## Homeodomain-only protein (hopx) in Danio rerio

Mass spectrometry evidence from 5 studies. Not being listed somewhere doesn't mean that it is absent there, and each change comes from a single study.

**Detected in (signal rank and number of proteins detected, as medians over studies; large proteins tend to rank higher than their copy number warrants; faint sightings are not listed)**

- ventricle: no. 1400 of 5000 (1 study)
- liver: no. 1700 of 5200 (1 study)
- atrium: no. 2100 of 5300 (1 study)
- embryo: no. 1900 of 3800 (1 study)
- eye: no. 1600 of 2700 (1 study)
- sperm: no. 3200 of 4700 (1 study)